Title: Urinary amino acids and nucleosides in human gallstone patients with Liver-Gallbladder Damp-Heat syndrome versus healthy adults

Urine from adults with gallstones, classed under the traditional Chinese medicine syndrome 'Liver-Gallbladder Damp-Heat', was compared with urine from healthy adults. A targeted, calibrated HILIC LC-MRM panel of amino acids, their derivatives and nucleosides was used. Damp-Heat is a syndrome category from traditional diagnosis and is generally associated with more inflammatory, acute-type presentations.

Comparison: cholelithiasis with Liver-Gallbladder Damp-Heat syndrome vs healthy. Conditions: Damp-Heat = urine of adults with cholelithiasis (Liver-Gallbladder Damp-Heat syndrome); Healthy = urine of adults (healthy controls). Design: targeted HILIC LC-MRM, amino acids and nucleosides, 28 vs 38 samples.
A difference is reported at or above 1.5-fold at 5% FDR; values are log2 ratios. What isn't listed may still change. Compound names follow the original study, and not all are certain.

Of 110 compounds tested, 25 were higher and 4 lower in “Damp-Heat” than in “Healthy”.

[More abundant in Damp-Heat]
Kynurenine: +2.1; Methionine: +1.9; Citrulline: +1.6; Methionine sulfoxide: +1.4; N1-Acetylspermidine: +1.2; 4-Pyridoxic acid: +1.2; Isoleucine: +1.1; 2'-O-Methyluridine: +1.1; Tryptophan: +1.0; Lysine: +1.0; Asparagine: +0.9.
Cystine: +0.9; N-Acetylphenylalanine: +0.8; N-Acetylalanine: +0.8; N-Acetylmethionine: +0.8; Orotic acid: +0.8; Phenylalanine: +0.7; Tyrosine: +0.7; Norvaline: +0.7; 2-Aminobutyric acid: +0.7; Proline: +0.7; Valine: +0.7.
Leucine: +0.7; 4-Guanidinobutanoic acid: +0.7; Dihydrothymine: +0.6.

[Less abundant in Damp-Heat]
Trigonelline: -2.1; Anserine: -2.0; 3-Methylhistidine: -2.0; Guanidoacetic acid: -1.5.

Many free amino acids are higher in the patients, including the branched-chain and aromatic ones, and kynurenine, a tryptophan breakdown product, shows the largest rise. Among the compounds that fall, anserine, 3-methylhistidine and trigonelline are largely diet-derived and may reflect changed eating habits. These are spot urine concentrations, which also vary with hydration.